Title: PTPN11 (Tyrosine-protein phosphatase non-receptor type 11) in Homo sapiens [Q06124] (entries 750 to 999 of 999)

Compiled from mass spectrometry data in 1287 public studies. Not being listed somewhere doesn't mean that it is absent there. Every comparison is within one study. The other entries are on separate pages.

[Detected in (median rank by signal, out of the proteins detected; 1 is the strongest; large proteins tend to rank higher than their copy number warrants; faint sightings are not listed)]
bone marrow mesenchymal progenitor cells [rank 2100 of 3500 (1 study)]
HGEK-16 gingival keratinocytes [rank 2000 of 3100 (1 study)]
perirhinal cortex [rank 2600 of 4900 (1 study)]
Burkitt lymphoma tumor [rank 2600 of 4900 (1 study)]
macrophages [rank 2300 of 3600 (2 studies, 2200 to 2400)]
pancreatic tumor epithelium [rank 2100 of 3200 (1 study)]
temporal artery [rank 2500 of 4200 (1 study)]
neuroepithelial stem cells [rank 2200 of 3200 (1 study)]
KYSE-270 cells [rank 3600 of 8300 (1 study)]
H4 neuroglioma cells [rank 2400 of 3500 (1 study)]
endometrium [rank 2600 of 4000 (1 study)]
OV231 cells [rank 3500 of 7200 (1 study)]
ChiPS4 cells [rank 2600 of 3900 (1 study)]
mature monocyte-derived dendritic cells [rank 2600 of 3800 (1 study)]
testis [rank 3200 of 5700 (1 study)]
jejunal enterocytes [rank 3400 of 6200 (1 study)]
nasal mucosa [rank 2700 of 4000 (1 study)]
PEO1 cells [rank 3600 of 6300 (1 study)]
jejunal mucosa [rank 3700 of 6400 (1 study)]
N/TERT-1 keratinocytes [rank 4800 of 6900 (1 study)]

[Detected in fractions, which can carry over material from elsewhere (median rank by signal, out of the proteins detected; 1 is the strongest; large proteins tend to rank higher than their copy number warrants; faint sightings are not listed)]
JEG-3 cells, extracellular vesicles [rank 78 of 1600 (1 study)]
SEM cells, cell surface [rank 140 of 2400 (1 study)]
MOLM-14 cells, extracellular vesicles [rank 180 of 2800 (1 study)]
TOM-1 cells, cell surface [rank 270 of 2300 (1 study)]
MDA-MB-231 cells, sheddome supernatant [rank 280 of 2100 (1 study)]
MDA-MB-231 cells, culture medium [rank 360 of 2800 (2 studies, 320 to 400)]
Huh7 cells, cytoplasm [rank 510 of 5700 (1 study)]
spinal cord, synaptoneurosomes [rank 500 of 5500 (1 study)]
white matter, extracellular vesicles [rank 430 of 3500 (1 study)]
fibroblasts, cytosol (Homo sapiens with Murine respirovirus) [rank 570 of 5900 (1 study)]
HEK293 cells, culture medium [rank 370 of 2500 (1 study)]
fibroblasts, cytosol [rank 590 of 6100 (1 study)]
cerebral cortex, synaptoneurosomes [rank 650 of 5400 (1 study)]
JEG-3 cells, extracellular vesicles (Homo sapiens with Zika virus) [rank 370 of 1600 (1 study)]
HCT116 cells, cytoplasm [rank 480 of 2700 (1 study)]
brain microvascular endothelial cells, extracellular vesicles [rank 500 of 2900 (1 study)]
brain, total lysate [rank 310 of 1100 (1 study)]
K562 cells, NP-40-soluble fraction [rank 710 of 5400 (1 study)]
WI-26 fibroblasts, culture medium [rank 430 of 2000 (1 study)]
Jurkat cells, extracellular vesicles [rank 680 of 4600 (1 study)]
HBEC34-KT cells, culture medium [rank 730 of 5000 (1 study)]
iPSC-derived astrocytes, extracellular vesicles [rank 660 of 3600 (1 study)]
MIA PaCa-2 cells, soluble fraction [rank 500 of 2000 (1 study)]
appendix, lysosome-enriched fraction [rank 530 of 2100 (1 study)]
A549 cells, early endosomes (Homo sapiens with Influenza A virus) [rank 980 of 7400 (1 study)]
HPDE cells, culture medium [rank 510 of 2000 (1 study)]
cancer-associated fibroblasts, culture medium [rank 740 of 4100 (1 study)]
IMR-90 cells, soluble fraction [rank 980 of 7100 (1 study)]
lung cancer cell lines, culture medium [rank 750 of 4100 (1 study)]
HEK293T cells, extracellular vesicles [rank 760 of 4200 (1 study)]
PANC-1 cells, extracellular vesicles [rank 620 of 2500 (1 study)]
SH-SY5Y cells, plasma membrane [rank 840 of 4600 (1 study)]
fetal cortex cerebroids, cellular CHAPS-soluble fraction [rank 650 of 2700 (1 study)]
pancreatic cancer cell lines, cell surface [rank 750 of 3600 (1 study)]
PC-3 cells, membranes [rank 850 of 4600 (1 study)]
pancreatic cancer cell lines, culture medium [rank 810 of 4100 (1 study)]
HEK293 cells, soluble fraction [rank 830 of 4300 (1 study)]
AC16 cells, extracellular vesicles [rank 590 of 2000 (1 study)]
MDA-MB-231 cells, cytosol [rank 860 of 4200 (1 study)]
HEK293 cells, cytosol [rank 810 of 3500 (1 study)]
colorectal cancer cell lines, culture medium [rank 880 of 4100 (1 study)]
seminal plasma, extracellular vesicles [rank 660 of 2200 (1 study)]
iPSC-derived motor neurons, synaptosomes [rank 800 of 3300 (1 study)]
iPSC-derived astrocytes, extracellular vesicles (Homo sapiens with JC polyomavirus) [rank 860 of 3600 (1 study)]
angular gyrus, Sarkosyl-soluble fraction [rank 910 of 4000 (1 study)]
A549 cells, late endosomes (Homo sapiens with Influenza A virus) [rank 1200 of 7200 (1 study)]
HCT116 cells, culture medium [rank 710 of 2400 (1 study)]
LAPC-4 cells, extracellular vesicles [rank 1100 of 5600 (1 study)]
nasal epithelial cells, mucus [rank 940 of 4000 (1 study)]
MIA PaCa-2 cells, culture medium [rank 780 of 2600 (1 study)]
KM12L4a cells, culture medium [rank 800 of 2700 (1 study)]
foreskin fibroblasts, cytoplasm [rank 1200 of 5900 (1 study)]
HEK293T cells, microsomes [rank 1300 of 6400 (1 study)]
bronchial epithelial cells, mucus [rank 1000 of 4000 (1 study)]
plasma cells, cell surface [rank 980 of 3500 (1 study)]
NB-EBC1 cells, plasma membrane [rank 1200 of 5000 (1 study)]
naive pluripotent stem cells, chromatin [rank 1200 of 5600 (1 study)]
iPSC-derived astrocytes, culture medium [rank 930 of 3100 (1 study)]
SK-N-BE(2)-C cells, plasma membrane [rank 1200 of 4900 (1 study)]
colorectal cancer organoids, culture medium [rank 1000 of 3700 (1 study)]
HEK293F cells, cytoplasm [rank 1300 of 5700 (1 study)]
retina, lysis buffer extract [rank 1100 of 4400 (1 study)]
NBL-S cells, plasma membrane [rank 1200 of 4800 (1 study)]
PC-3 cells, extracellular vesicles [rank 1100 of 3600 (1 study)]
LNCaP cells, extracellular vesicles [rank 1100 of 3800 (1 study)]
engineered vascular tissue, ECM-enriched extract (guanidine) [rank 1600 of 7800 (1 study)]
LS1034 cells, culture medium [rank 1400 of 5700 (1 study)]
fibroblasts, organelles (Homo sapiens with Murine respirovirus) [rank 1500 of 6700 (1 study)]
fibroblasts, organelles [rank 1500 of 6700 (1 study)]
angular gyrus, sarkosyl-insoluble fraction [rank 1600 of 7500 (1 study)]
engineered vascular tissue, soluble extract [rank 1800 of 8100 (1 study)]
IMR-90 cells, insoluble fraction [rank 1700 of 7300 (1 study)]
fibroblasts, nucleus (Homo sapiens with Murine respirovirus) [rank 2000 of 6600 (1 study)]
fibroblasts, nucleus [rank 1900 of 6600 (1 study)]

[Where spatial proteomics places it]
cytosol [SGBS adipocytes, SGBS preadipocytes, THP-1 cells, iNeurons]
plasma membrane (UniProt gives cytoplasm and nucleus) [HFFF2 cells, HEK293 cells]
nucleus [CFBE41o- cells]

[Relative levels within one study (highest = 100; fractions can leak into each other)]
foreskin fibroblasts 100, embryoid bodies 57, induced pluripotent stem cells 54
HT-29 cells 100, RKO cells 89, induced pluripotent stem cells 56
ACHN cells 100, Caki-1 cells 49, ECRF24 cells 43, A-498 cells 34, down to Caki-2 cells 26
SEM cells cell surface 100, TOM-1 cells cell surface 30, SUP-B15 cells cell surface 3, BEL-1 cells cell surface 3, down to EBV B lymphoblastoid cells cell surface 1
ME-1 cells 100, SET-2 cells 99, NB4 cells 92, HEL92.1.7 cells 88, down to MM6 cells 45
COR-L24 cells 100, TT cells 65, SU.86.86 cells 29, KYSE-270 cells 13
fractions of trophectoderm stem cells: extracellular vesicles 100, whole 84, nanovesicles 8
adipocytes 100, white adipose tissue 68, stromal vascular fraction 32
Hep3B cells 100, Huh7 cells 99, PLC/PRF/5 cells 89, SNU-182 cells 81, down to SNU-387 cells 42
Panc 10.05 cells 100, AsPC-1 cells 75, MIA PaCa-2 cells 75, PANC-1 cells 55, down to SW1990 cells 40
Hep3B cells 100, Huh7 cells 98, PLC/PRF/5 cells 89, SNU-182 cells 81, down to SNU-387 cells 41
red blood cells 100, reticulocytes 90, bone marrow reticulocytes 32
fractions of neural stem cells: cytosol 100, whole 91, nucleus 44
fractions of HEK293T cells: whole 100, microsomes 73, REEP5-positive ER membrane vesicles 43
fractions of HEK293T cells: whole 100, microsomes 63, SEC61b-positive ER membrane vesicles 25

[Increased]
human Calu-3 cells | SARS-CoV-2 infection (24 h) vs mock | 1.6-fold (n=3)
engineered cardiac microtissues from human embryonic stem cell-derived cardiomyocytes and fibroblasts | hESC-macrophage engraftment vs no macrophages, day 3 | 1.6-fold (n=7)
human cerebral organoids derived from stem cells | day 70 vs day 0 of differentiation | 1.7-fold (n=4)
human cerebral organoids derived from stem cells | day 120 vs day 0 of differentiation | 1.9-fold (n=4)
10-week cortical organoids differentiated from human induced pluripotent stem cells vs human induced pluripotent stem cells (UCLiOO017-A-1 line) | cortical organoids (IDMA medium) vs undifferentiated iPSCs | 2.4-fold (n=3)
10-week cortical organoids differentiated from human induced pluripotent stem cells vs human induced pluripotent stem cells (UCLiOO017-A-1 line) | cortical organoids (BrainPhys medium) vs undifferentiated iPSCs | 2.2-fold (n=3)
normal human dermal fibroblasts cultured in vitro | conversion into adipocyte-like cells vs non-converted fibroblasts | 2-fold (n=6)
human neocortex-derived neuroepithelial stem cell cultures | 60 days of differentiation vs undifferentiated stem cells | 1.6-fold (n=3)
human neocortex-derived neuroepithelial stem cell cultures | 90 days of differentiation vs undifferentiated stem cells | 2.2-fold (n=3)
human neocortex-derived neuroepithelial stem cell cultures | 120 days of differentiation vs undifferentiated stem cells | 1.7-fold (n=2)
hepatic progenitor cells (day 9 of differentiation) derived from human embryonic stem cells | HNF4A DNA-binding domain deletion vs wild type, at day 9 | 1.6-fold (n=4)
human HT-1080 cells | PSTK knockout vs wild type, both treated with BSO | 1.5-fold (n=5)
human HT-29 colorectal adenocarcinoma cells | 25 µM mitragynine (24 h) vs DMSO vehicle | 1.6-fold (n=5)
human iPSC-derived cardiomyocytes | day 60 vs day 5 of maturation, cTnC D65A mutant | 2.6-fold (n=3)
serum-free culture medium of human MDA-MB-231 breast cancer cells | palbociclib (7 days) vs DMSO | 1.3-fold (n=3)
conditioned medium of immortalized Duchenne muscular dystrophy human myotubes | TGFb1 (20 ng/ml, 5 h) vs untreated, both with control siRNA | 2.3-fold (n=3)
formalin-fixed paraffin-embedded pancreas tissue from people | acinar cell carcinoma vs normal | 1.8-fold (n=9)
formalin-fixed paraffin-embedded pancreas tissue from people | pancreatoblastoma vs normal | 2.3-fold (n=9)
formalin-fixed paraffin-embedded pancreas tissue from people | pancreatic ductal adenocarcinoma vs normal | 1.9-fold (n=9)
pancreatic cells differentiated in vitro from human embryonic stem cell line HUES8 | day 59 duct-like organoids vs day 13 pancreatic progenitors | 1.3-fold (n=3)
human PaTu-8902 pancreatic cancer cells | 5 uM brequinar (7 days) vs DMSO | 1.4-fold (n=3)
human ReNcell neural stem cells differentiated into neurons | day 3 vs day 0 of neuronal induction, 2D culture | 1.4-fold (n=2)
human ReNcell neural stem cells differentiated into neurons | day 8 vs day 0 of neuronal induction, 2D culture | 2.1-fold (n=2)
human ReNcell neural stem cells differentiated into neurons | day 18 vs day 0 of neuronal induction, 2D culture | 2.3-fold (n=2)
human ReNcell neural stem cells differentiated into neurons | day 8 vs day 0 of neuronal induction, 3D culture | 1.4-fold (n=2)
sonicate fluid from arthroplasty components removed at revision surgery from people | periprosthetic joint infection vs non-infectious arthroplasty failure | 1.7-fold (n=24)
chromatin fraction of human U2OS cells | H2O2 (5 min) vs untreated | 1.7-fold (n=4)

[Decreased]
human bone marrow reticulocytes vs human circulating reticulocytes isolated from peripheral blood | bone marrow (immature) reticulocytes vs circulating reticulocytes | 2.5-fold (n=4)
cultured human cells | FBL knockdown vs scrambled control, 96 h | 1.3-fold (n=3)
esophageal biopsies from humans | Barrett's esophagus vs normal esophagus | 2.5-fold (n=5)
human HEK293T cells | MLN4924 vs DMSO in cysteine-free medium | 1.5-fold (n=4)
3D spheroids of primary human hepatocytes | serum-free substitute vs fetal bovine serum at seeding, 1 week culture | 1.5-fold (n=4)
human HFF-1 foreskin fibroblasts | HCMV infection (72 h) vs mock, in wild-type cells | 1.8-fold (n=4)
human HFFF-TERT fibroblasts | MG132 (from 2 h after infection) vs no MG132, in vaccinia virus infection at 12 h | 1.3-fold (n=3)
human induced pluripotent stem cells 201B7 vs human dermal fibroblasts HDF1388 in culture | iPSC 201B7 vs parental dermal fibroblasts | quantified only in Fibroblasts (n=3)
infrarenal abdominal aorta tissue from human adults | aneurysm tissue without thrombus vs control aorta | 3.1-fold (n=5)
small extracellular vesicles from the supernatant of human iPSC-derived astrocytes | JC polyomavirus infection (day 21) vs mock infection | 1.5-fold (n=4)
small extracellular vesicles from the supernatant of human iPSC-derived astrocytes | JC polyomavirus infection (day 28) vs mock infection | 1.7-fold (n=4)
small extracellular vesicles from the supernatant of human iPSC-derived astrocytes | TNFα and IL-1β stimulation (14 days) vs unstimulated | 1.9-fold (n=5)
human NGN3-inducible iPSC-derived neurons (NGN3m line) differentiated in culture | day 5 vs day 3 of doxycycline-induced NGN3 differentiation | 2.2-fold (n=3)
human Ff-I01 iPSCs differentiated into hepatocyte-like cells in 2D culture | day 7 of differentiation vs day 0 iPSCs | 2.1-fold (n=3)
human Ff-I01 iPSCs differentiated into hepatocyte-like cells in 2D culture | day 9 of differentiation vs day 0 iPSCs | 1.9-fold (n=3)
human Ff-I01 iPSCs differentiated into hepatocyte-like cells in 2D culture | day 11 of differentiation vs day 0 iPSCs | 2.5-fold (n=3)
human Ff-I01 iPSCs differentiated into hepatocyte-like cells in 2D culture | day 13 of differentiation vs day 0 iPSCs | 2.3-fold (n=3)
human Ff-I01 iPSCs differentiated into hepatocyte-like cells in 2D culture | day 17 of differentiation vs day 0 iPSCs | 2.2-fold (n=2)
extracellular vesicles secreted by human MOLM-14 acute myeloid leukemia cells | 100 nM crenolanib vs DMSO control | 2.5-fold (n=3)
extracellular vesicles secreted by human MOLM-14 acute myeloid leukemia cells | 10 nM crenolanib plus 50 nM HPI-1 vs DMSO control | 2.2-fold (n=3)
human SH-SY5Y neuroblastoma cells | differentiated vs undifferentiated, wild type | 1.6-fold (n=3)
human SH-SY5Y neuroblastoma cells | retinoic acid in 10% FBS for 6 days vs undifferentiated | 1.8-fold (n=3)
human SH-SY5Y neuroblastoma cells | retinoic acid then retinoic acid plus TPA in 10% FBS for 6 days vs undifferentiated | 1.6-fold (n=3)
human SH-SY5Y neuroblastoma cells | retinoic acid in 3% FBS for 6 days vs undifferentiated | 1.6-fold (n=3)

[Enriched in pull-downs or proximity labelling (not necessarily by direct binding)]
streptavidin pull-downs of biotinylated proteins from human cells expressing APEX constructs | APEX-KCNK3 pull-down vs YFP or empty-vector control | quantified only in APEX-KCNK3 (n=3)
streptavidin pull-downs of biotinylated proteins from fixed human cultured cells | 45S rRNA FISH+ labeling vs control | 3.3-fold (n=3)
biotinylated DNA pull-downs from nuclear extracts of human glioblastoma stem cells | IQGAP3 promoter region 1 DNA pull-down vs control pull-down | quantified only in promoter region 1 (n=2)
biotinylated DNA pull-downs from nuclear extracts of human glioblastoma stem cells | IQGAP3 promoter region 2 DNA pull-down vs control pull-down | quantified only in promoter region 2 (n=2)
streptavidin pull-downs of biotinylated nuclear proteins from human HCT116 cells | RBM42-APEX2 pull-down vs parental control without APEX2, untreated | quantified only in RBM42-APEX2 untreated (n=3)
streptavidin pull-downs of biotinylated proteins from human HEK293 cells | APEX2-CFTR WT pull-down vs non-transfected cells | quantified only in APEX2-CFTR WT (n=3)
anti-Myc pull-downs from SHP2 knockout human HEK293 cells | Myc-SHP2 wild type pull-down vs empty vector, with EGF | 24-fold (n=3)
anti-Myc pull-downs from SHP2 knockout human HEK293 cells | Myc-SHP2 T42A pull-down vs empty vector, with EGF | 38-fold (n=3)
affinity purifications from immortalized normal human astrocytes | GOPC-ROS1 pull-down vs empty vector pull-down | 2.1-fold (n=3)
affinity purifications from immortalized normal human astrocytes | CLIP1-ROS1 pull-down vs empty vector pull-down | 5.2-fold (n=3)
pull-downs with immobilised C-SH2 inhibitor peptide beads from human Jurkat T cell lysate vs pull-downs with control beads without peptide from human Jurkat T cell lysate | C-SH2 inhibitor peptide beads vs control beads without peptide | 2200-fold (n=4)
anti-Flag BAR pull-downs from human MCF7-Tet-Off cells with inducible ERα-Flag | ERα-Flag BAR without doxycycline vs with doxycycline (ERα-Flag silenced) | 2.9-fold (n=3)
streptavidin pull-downs of biotinylated proteins from human MRC-5/hTERT lung fibroblasts expressing TurboID fusions | STAT1-TurboID vs TurboID-GFP, both with IFN-α2 for 20 min | 3.5-fold (n=3)
streptavidin pull-downs from human NB4 promyelocytic leukemia cells differentiated with ATRA for 7 days | BirA-KINDLIN3 vs wild type, both with biotin | quantified only in BirA-KINDLIN3 + biotin (n=3)

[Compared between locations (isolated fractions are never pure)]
Homo sapiens | primary adipocytes vs stromal vascular fraction | 2.9-fold higher (n=7)
extracellular vesicles isolated by density gradient from postmortem brain tissue of individuals with Alzheimer's disease | density fraction 7 (mitochondria-enriched EVs) vs fraction 4 (endo-lysosomal-enriched EVs) | 1.6-fold lower (n=8)
extracellular vesicles isolated by density gradient from postmortem brain tissue of individuals with Alzheimer's disease | density fraction 8 vs fraction 1 | 2.6-fold lower (n=5)
Homo sapiens CD4+ T cells | nucleus vs cytosol, resting cells | 4-fold lower (n=3)
Homo sapiens CD4+ T cells | membrane/organelle fraction vs cytosol, resting cells | 2.7-fold lower (n=3)
cortical brain tissue of healthy adult humans | isolated cerebral vessels vs bulk cortical tissue | 11-fold lower (n=4)
Homo sapiens cultured cells | nucleus vs cytoplasm in mock-infected cells | 16-fold lower (n=4)
conditioned medium of human DiFi colorectal cancer cells | supermeres vs extracellular vesicle pellet, 2D culture | 2.5-fold higher (n=3)
Homo sapiens | embryonic stem cells vs foreskin fibroblasts | 1.7-fold lower (n=3)
laser-capture microdissected formalin-fixed lung tissue from humans | epithelium overlying fibroblastic foci vs IPF alveoli | 3.6-fold higher (n=11)
laser-capture microdissected formalin-fixed lung tissue from humans | fibroblastic foci vs IPF alveoli | 4.5-fold higher (n=12)
Homo sapiens | fibroblasts vs iPSCs | 1.8-fold higher (n=3)
Homo sapiens | foreskin fibroblasts vs H9 embryonic stem cells | 1.3-fold higher (n=3)
Homo sapiens foreskin fibroblasts | nuclear vs cytoplasmic fraction, mock-infected | 4.3-fold lower (n=3)
Homo sapiens HEK293F cells | nuclear fraction vs cytoplasmic fraction | 4.4-fold lower (n=4)
human HEK293T cells expressing cleavable epitope-tagged REEP5 | microsomes vs cell lysate | 1.4-fold lower (n=3)
human HEK293T cells expressing cleavable epitope-tagged SEC61b | microsomes vs cell lysate | 1.6-fold lower (n=3)
Homo sapiens | HT-29 cells vs iPSCs | 1.8-fold higher (n=3)
Homo sapiens | hiPS cells vs HEK293 cells, both carrying inducible KRAB-dCas9 | 1.7-fold lower (n=3)
Homo sapiens iPSC-derived cortical neurons | neurites vs somata, wild-type ZNF804A | 1.6-fold higher (n=5)
sorted cells of the IDH1-mutant astrocytoma-derived line LGG275 after growth factor withdrawal | CD44-negative GLAST-negative oligodendrocyte-like cells vs CD44-positive GLAST-positive astrocyte-like cells | 1.6-fold lower (n=3)
Homo sapiens | liver sinusoidal endothelial cells vs hepatocytes | 3.3-fold higher (n=3)
human neural stem cells | nucleus vs whole cell input | 2-fold lower (n=4)
human neural stem cells | nucleus vs cytosol | 2.3-fold lower (n=4)
Homo sapiens | islets vs exocrine tissue, non-pregnant | 1.6-fold higher (n=6)
Homo sapiens | stroma vs tumor epithelium | 1.9-fold higher (n=15)
Homo sapiens | PC3 vs 22RV1 cells, both vehicle controls in full medium | 1.5-fold higher (n=2)
Homo sapiens | RKO cells vs iPSCs | 1.6-fold higher (n=3)
Homo sapiens trophectoderm stem cells | extruded nanovesicles vs whole cell lysate | 9.9-fold lower (n=5)
Homo sapiens | whole adipose tissue vs stromal vascular fraction | 2.2-fold higher (n=7)
laser-microdissected formalin-fixed post-mortem human brain tissue | white matter vs cortex in control brain | 1.6-fold higher (n=3)

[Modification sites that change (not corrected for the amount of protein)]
K129 acetylation (Q06124): human HAP1 cells | HDAC3 knockout with catalytically inactive HDAC3 vs wild type | 1.8-fold lower (n=3)
K198 acetylation (Q06124): human HAP1 cells | HDAC3 knockout with catalytically inactive HDAC3 vs wild type | 1.5-fold lower (n=3)
S140 phosphorylation (Q06124): human cardiac myocytes (HCM) in culture | 10% serum (10 min) vs untreated | 5.1-fold higher (n=4)
S160 phosphorylation (Q06124): human PANC-1 pancreatic carcinoma cells | vvDD-IL2 vaccinia virus infection vs mock | 3.5-fold higher (n=4)
S548 phosphorylation (Q06124): differentiated human SGBS adipocytes at day 12 vs human SGBS preadipocytes | differentiated adipocytes (solvent) vs preadipocytes | quantified only in solvent (n=4)
S558 phosphorylation (Q06124): human cardiac myocytes (HCM) in culture | 10% serum (10 min) vs untreated | 2-fold lower (n=4)
Y542 phosphorylation (Q06124): human BL-2 Burkitt lymphoma cells | 30 min anti-IgM stimulation vs unstimulated, both with DMSO solvent | 4.7-fold higher (n=2)
Y542 phosphorylation (Q06124): human D425 medulloblastoma cells | bFGF (50 ng/ml, 5 min) vs PBS, both with DMSO pretreatment | 1.4-fold higher (n=3)
Y542 phosphorylation (Q06124): human D425 medulloblastoma cells | bFGF (50 ng/ml, 5 min) vs PBS, both with Prostetin pretreatment | 1.3-fold higher (n=3)
Y542 phosphorylation (Q06124): human K562 chronic myeloid leukemia cells and their imatinib-resistant derivative ImR | imatinib-resistant ImR vs parental K562, both drug-free | 3.5-fold lower (n=4)
Y542 phosphorylation (Q06124): human K562 chronic myeloid leukemia cells and their imatinib-resistant derivative ImR | imatinib vs untreated in K562 | 4.6-fold lower (n=4)
Y542 phosphorylation (Q06124): human skin-derived mast cells cultured from skin | SCF (30 min) vs untreated | quantified only in SCF 30 min (n=3)
Y542 phosphorylation (Q06124): human skin-derived mast cells cultured from foreskin tissue | SCF (30 min) vs untreated | quantified only in SCF 30 min (n=3)
Y542 phosphorylation (Q06124): human pluripotent stem cells differentiating into cerebral organoids | 1 day vs 0 min of differentiation | 1.4-fold lower (n=4)
Y542 phosphotyrosine (Q06124): human TMD8 lymphoma cells expressing BTK | pirtobrutinib vs DMSO in wild-type BTK cells | 2-fold higher (n=2)
Y542 phosphotyrosine (Q06124): human TMD8 lymphoma cells expressing BTK | pirtobrutinib vs DMSO in BTK L528W cells | 1.5-fold higher (n=3)
Y542 tyrosine phosphorylation (Q06124): human TMD8 B-cell lymphoma cells expressing analog-sensitive CSK-T266G | 3-IB-PP1 (15 min) vs DMSO | 2.4-fold higher (n=2)
Y542 tyrosine phosphorylation (Q06124): human TMD8 B-cell lymphoma cells | CSK inhibitor (15 min) vs DMSO | 2.8-fold higher (n=3)
Y580 phosphorylation (Q06124): human cardiac myocytes (HCM) in culture | 10% serum (10 min) vs untreated | 2.3-fold higher (n=4)
Y580 tyrosine phosphorylation (Q06124): human DOHH2 B-cell lymphoma cells | CSK inhibitor (15 min) vs DMSO | 1.6-fold higher (n=3)
Y580 tyrosine phosphorylation (Q06124): human DOHH2 B-cell lymphoma cells | CSK inhibitor (120 min) vs DMSO | 2.6-fold lower (n=3)
Y580 phosphorylation (Q06124): human HaCaT cells | 10% serum (10 min) vs untreated | 2.4-fold higher (n=4)
Y580 tyrosine phosphorylation (Q06124): human HBL1 B-cell lymphoma cells | CSK inhibitor (15 min) vs DMSO | 1.6-fold higher (n=3)
Y580 phosphorylation (Q06124): human HepG2 cells | 10% serum (10 min) vs untreated | 2.6-fold higher (n=4)
Y580 phosphorylation (Q06124): human K562 chronic myeloid leukemia cells and their imatinib-resistant derivative ImR | imatinib-resistant ImR vs parental K562, both drug-free | 2.6-fold lower (n=4)
Y580 phosphorylation (Q06124): human K562 chronic myeloid leukemia cells and their imatinib-resistant derivative ImR | imatinib vs untreated in K562 | 3.4-fold lower (n=4)
Y580 phosphorylation (Q06124): human ML-1 cells | 10% serum (10 min) vs untreated | 3.8-fold higher (n=4)
Y580 phosphorylation (Q06124): human skin-derived mast cells cultured from skin | SCF (8 min) vs untreated | 3-fold higher (n=3)
Y580 phosphorylation (Q06124): human skin-derived mast cells cultured from skin | SCF (30 min) vs untreated | 2.8-fold higher (n=3)
Y580 phosphorylation (Q06124): human skin-derived mast cells cultured from foreskin tissue | SCF (8 min) vs untreated | 3-fold higher (n=3)
Y580 phosphorylation (Q06124): human skin-derived mast cells cultured from foreskin tissue | SCF (30 min) vs untreated | 2.8-fold higher (n=3)
Y580 phosphorylation (Q06124): human SW620 colorectal carcinoma cells | regorafenib, selumetinib, vemurafenib and GDC-0994 combination vs vehicle | 3.3-fold lower (n=2)
Y580 phosphotyrosine (Q06124): human TMD8 lymphoma cells expressing BTK | BTK L528W vs wild-type BTK, both DMSO-treated | 1.4-fold higher (n=2)
Y580 phosphotyrosine (Q06124): human TMD8 lymphoma cells expressing BTK | pirtobrutinib vs DMSO in wild-type BTK cells | 2.3-fold higher (n=2)
Y580 phosphotyrosine (Q06124): human TMD8 lymphoma cells expressing BTK | pirtobrutinib vs DMSO in BTK L528W cells | 1.6-fold higher (n=3)
Y580 tyrosine phosphorylation (Q06124): human TMD8 B-cell lymphoma cells | CSK inhibitor (120 min) vs DMSO | 5.2-fold lower (n=3)
Y62 phosphotyrosine (Q06124): washed blood platelets from healthy adult volunteers | CRP-XL (10 µg/ml, 5 min) vs resting | 1.6-fold lower (n=5)
Y62 phosphorylation (Q06124): human H1975 lung adenocarcinoma cells | osimertinib-resistant AZR3 vs sensitive parental, both DMSO-treated | 2.7-fold lower (n=3)
Y62 phosphorylation (Q06124): human H1975 lung adenocarcinoma cells | osimertinib-resistant AZR4 vs sensitive parental, both DMSO-treated | 3.5-fold lower (n=3)
Y62 phosphorylation (Q06124): human MIA PaCa-2 pancreatic cancer cells | MRTX1257 (24 h) vs DMSO | 1.4-fold higher (n=4)
Y66 phosphotyrosine (Q06124): human TMD8 lymphoma cells expressing BTK | pirtobrutinib vs DMSO in wild-type BTK cells | 1.9-fold higher (n=2)
Y66 phosphotyrosine (Q06124): human TMD8 lymphoma cells expressing BTK | pirtobrutinib vs DMSO in BTK L528W cells | 1.4-fold higher (n=3)